# SCPL20, Serine carboxypeptidase-like 20, Arabidopsis thaliana [Q8L7B2]

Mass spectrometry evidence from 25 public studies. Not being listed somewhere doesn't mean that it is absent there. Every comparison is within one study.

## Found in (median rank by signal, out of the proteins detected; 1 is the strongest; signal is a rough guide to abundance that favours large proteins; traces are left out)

  embryo — rank 95 of 1900 (1 study)
  seed — rank 1100 of 4600 (2 studies, 850 to 1300)
  dry seed — rank 1400 of 2800 (1 study)
  leaf — rank 2000 of 3500 (2 studies, 1800 to 2200)
  seedling — rank 2400 of 4700 (7 studies, 1000 to 3500)
  leaf epidermis (Arabidopsis thaliana with Fusarium graminearum) — rank 2200 of 3600 (1 study)
  leaf epidermis — rank 2300 of 3700 (1 study)
  cultured cells — rank 2700 of 5100 (2 studies, 1700 to 3700)
  shoot — rank 3900 of 6100 (2 studies, 3600 to 4200)
  root — rank 4500 of 7600 (3 studies, 4100 to 4600)
  whole plant — rank 4800 of 8400 (2 studies, 2900 to 6700)

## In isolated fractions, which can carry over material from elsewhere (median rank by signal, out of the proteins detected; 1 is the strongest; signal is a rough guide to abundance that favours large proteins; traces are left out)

  leaf, apoplastic fluid — rank 72 of 1300 (1 study)
  leaf apoplast, apoplastic fluid (Arabidopsis thaliana with Albugo laibachii) — rank 110 of 2000 (1 study)
  leaf apoplast, apoplastic fluid — rank 95 of 1400 (2 studies)
  leaf apoplast, apoplastic fluid (Arabidopsis thaliana with Albugo candida) — rank 220 of 2000 (1 study)
  seed, polysomes — rank 880 of 5300 (1 study)
  seed, monosomes — rank 1300 of 6300 (1 study)

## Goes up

  imbibed (48 h) vs freshly harvested seeds, polysomal fraction, in seeds of Arabidopsis thaliana accession Col-0: 7x (n=3)
  nitrogen starvation vs control with nitrogen, in Arabidopsis thaliana Col-0 plants: 7.1x (n=4)
  nitrogen starvation vs control with nitrogen, in atg5 knockout, in Arabidopsis thaliana plants: 1.8x (n=4)

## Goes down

  10 mM KNO3 vs 1 mM KNO3, in anac mutant, in roots of 11-day-old Arabidopsis thaliana seedlings: 2x (n=3)
  Cvi-0 vs Col-0, imbibed seeds, monosomal fraction, in seeds of Arabidopsis thaliana accession Cvi-0 vs seeds of Arabidopsis thaliana accession Col-0: 4.8x (n=3)
  Cvi-0 vs Col-0, imbibed seeds, polysomal fraction, in seeds of Arabidopsis thaliana accession Cvi-0 vs seeds of Arabidopsis thaliana accession Col-0: 6.8x (n=3)
  rof1 rof2 double mutant vs wild type, both after heat acclimation at 37 °C, in rof1 rof2 double mutant Arabidopsis thaliana seedlings vs wild-type Arabidopsis thaliana seedlings: 4x (n=3)

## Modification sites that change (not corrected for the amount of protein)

  K156 ubiquitination (K-ε-GG) (Q8L7B2): dexamethasone (10 µM, 6 h, VND7 induction) vs mock, in VND7-VP16-GR line, in 10-day-old Arabidopsis thaliana seedlings: quantified only in VND7 DEX (n=4)
  K375 ubiquitination (K-ε-GG) (Q8L7B2): dexamethasone (10 µM, 6 h, VND7 induction) vs mock, in VND7-VP16-GR line, in 10-day-old Arabidopsis thaliana seedlings: quantified only in VND7 DEX (n=4)